== Homo sapiens ZNF556 (Zinc finger protein 556) ==

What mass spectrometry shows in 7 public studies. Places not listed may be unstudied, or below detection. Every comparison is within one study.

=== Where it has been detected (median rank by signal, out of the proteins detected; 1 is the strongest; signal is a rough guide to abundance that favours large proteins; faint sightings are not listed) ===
* VL-17A cells | rank 4300 of 6100 (1 study)
* THP-1 cells | rank 4800 of 7100 (1 study)
* HepG2 cells | rank 5800 of 8500 (3 studies, 5000 to 5800)

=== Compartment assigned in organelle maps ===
* nucleus | NCI-H1568 cells, NCI-H1975 cells, NCI-H2009 cells

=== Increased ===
* differentiation day 1 (24 h) vs proliferating myoblasts (day -1) — immortalized human KM155C25 skeletal muscle satellite cells — 2.1x (n=3)
* differentiation day 2 (48 h) vs proliferating myoblasts (day -1) — immortalized human KM155C25 skeletal muscle satellite cells — 2.3x (n=3)
* differentiation day 3 (72 h) vs proliferating myoblasts (day -1) — immortalized human KM155C25 skeletal muscle satellite cells — 2.7x (n=3)
* differentiation day 4 (96 h) vs proliferating myoblasts (day -1) — immortalized human KM155C25 skeletal muscle satellite cells — 2.4x (n=3)